Ppp2r2a, Serine/threonine-protein phosphatase 2A 55 kDa regulatory subunit B alpha isoform in Rattus norvegicus [P36876]

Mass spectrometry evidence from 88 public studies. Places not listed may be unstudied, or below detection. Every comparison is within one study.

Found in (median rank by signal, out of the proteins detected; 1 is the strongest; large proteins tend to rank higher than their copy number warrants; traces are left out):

- medial amygdala  rank 490 of 4500 (1 study)
- heart primordium  rank 730 of 7200 (1 study)
- nucleus accumbens  rank 670 of 5900 (2 studies, 620 to 710)
- PC12 cells  rank 580 of 3600 (3 studies, 360 to 650)
- medial prefrontal cortex  rank 690 of 4500 (1 study)
- left ventricle  rank 780 of 5400 (1 study)
- frontal cortex  rank 830 of 5800 (2 studies, 530 to 1100)
- cortical neurons  rank 640 of 3300 (2 studies, 340 to 940)
- primitive heart tube  rank 950 of 7100 (1 study)
- right ventricle  rank 830 of 5300 (1 study)
- visual cortex  rank 500 of 1900 (1 study)
- cardiomyocytes  rank 770 of 4000 (3 studies, 650 to 1200)
- cerebellar white matter  rank 870 of 4900 (1 study)
- left atrium  rank 940 of 5600 (1 study)
- INS-1E cells  rank 1300 of 10000 (1 study)
- neocortex  rank 730 of 3300 (1 study)
- hippocampus  rank 870 of 4400 (9 studies, middle half 710 to 1200)
- oligodendrocyte precursor cells  rank 790 of 3400 (1 study)
- INS-1 832/13 cells  rank 780 of 3200 (1 study)
- right atrium  rank 1100 of 5700 (1 study)
- neurointermediate lobe of pituitary  rank 1200 of 7400 (2 studies, 1100 to 1300)
- cerebellum molecular layer  rank 1000 of 5100 (1 study)
- cardiac fibroblasts  rank 770 of 2800 (1 study)
- cultured neuronal cells  rank 1200 of 6300 (1 study)
- ovary  rank 760 of 2400 (1 study)
- prostate  rank 990 of 3900 (1 study)
- C6 cells  rank 600 of 1300 (1 study)
- trigeminal ganglion  rank 1100 of 4800 (1 study)
- brain  rank 950 of 3200 (7 studies, 340 to 1400)
- heart ventricle  rank 780 of 2100 (1 study)
- Sertoli cells  rank 1200 of 4400 (1 study)
- heart left ventricle  rank 1000 of 3300 (4 studies, 1000 to 1600)
- NR8383 cells  rank 1400 of 6000 (1 study)
- heart  rank 1000 of 3200 (10 studies, middle half 910 to 1200)
- INS-1 cells  rank 1300 of 5000 (1 study)
- spinal cord  rank 1500 of 6200 (3 studies, 1400 to 1900)
- skeletal muscle  rank 1000 of 2600 (2 studies, 820 to 1200)
- glomerulus  rank 1600 of 6200 (1 study)
- spinal dorsal horn  rank 880 of 1700 (1 study)
- thymus  rank 1400 of 3800 (1 study)
- cochlea  rank 1000 of 2000 (1 study)
- lung  rank 1600 of 5100 (3 studies, 1200 to 1700)
- NR8383 macrophages  rank 840 of 1300 (1 study)
- lateral septum  rank 1500 of 3800 (1 study)
- RCS cells  rank 1500 of 3400 (1 study)
- cardiomyocyte-neuron co-culture  rank 1300 of 2500 (1 study)
- spermatocytes  rank 1700 of 4300 (1 study)
- kidney  rank 2100 of 6200 (4 studies, 1400 to 2200)
- spermatids  rank 1700 of 4200 (1 study)
- spleen  rank 1400 of 2600 (1 study)
- bone marrow mesenchymal stromal cells  rank 2400 of 7300 (1 study)
- astrocytes  rank 1700 of 3700 (1 study)
- submandibular gland  rank 2100 of 4700 (1 study)
- kidney tubules  rank 2500 of 5900 (1 study)
- liver  rank 2000 of 3500 (7 studies, 1200 to 2500)
- R28 cells  rank 2400 of 4200 (1 study)
- testis  rank 2100 of 3100 (3 studies, 1400 to 2200)
- atrial cardiomyocytes  rank 2700 of 4400 (1 study)

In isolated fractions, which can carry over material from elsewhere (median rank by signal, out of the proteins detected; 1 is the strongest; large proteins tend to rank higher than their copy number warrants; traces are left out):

- INS-1E cells, cytoplasm  rank 570 of 6800 (1 study)
- PC12 cells, culture medium  rank 380 of 1900 (1 study)
- cultured neuronal cells, culture medium  rank 640 of 2900 (1 study)
- striatum, membranes  rank 600 of 2400 (1 study)
- cultured neurons, membranes  rank 600 of 2300 (1 study)
- hippocampus, synaptoneurosomes  rank 810 of 3800 (1 study)
- frontal cortex, synaptosomes  rank 1300 of 6700 (1 study)

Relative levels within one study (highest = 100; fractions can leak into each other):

- brain 100, skeletal muscle 55, heart 37, lung 30, down to liver 12
- fractions of INS-1E cells: cytoplasm 100, whole 30, nucleus 2, membranes 1

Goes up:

- 3 days of differentiation vs undifferentiated myoblasts [membrane-enriched fraction of rat L6 myoblast cell line differentiated into myotubes]: 1.3x (n=3)
- 7-day myotubes vs undifferentiated myoblasts [membrane-enriched fraction of rat L6 myoblast cell line differentiated into myotubes]: 1.8x (n=3)

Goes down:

- Tbx18 transduction vs GFP transduction [neonatal rat ventricular myocytes in culture]: 1.4x (n=5)

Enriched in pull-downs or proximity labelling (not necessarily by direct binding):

- AKAP2 immunoprecipitation vs control IgG [anti-AKAP2 immunoprecipitations from primary rat cardiac fibroblasts]: 240x (n=3)
- PDE3A1-mCherry pull-down vs mCherry alone [RFP-Trap pull-downs from neonatal rat ventricular myocytes]: 2.2x (n=3)
- PDE3A2-mCherry pull-down vs mCherry alone [RFP-Trap pull-downs from neonatal rat ventricular myocytes]: 4.7x (n=3)

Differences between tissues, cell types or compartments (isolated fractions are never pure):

- brain vs liver [Rattus norvegicus]: quantified only in brain (n=3)
- cytoplasm vs total lysate [Rattus norvegicus INS-1E cells]: 2.6x higher (n=3)
- membrane fraction vs total lysate [Rattus norvegicus INS-1E cells]: 27x lower (n=3)
- nucleus vs total lysate [Rattus norvegicus INS-1E cells]: 13x lower (n=3)
- liver vs brain [Rattus norvegicus]: 8.5x lower (n=8, technical repeats)
- right atrium vs right ventricle [heart tissue of rats]: 1.5x lower (n=3)
- leg muscle vs kidney [Rattus norvegicus]: 2.1x higher (n=4)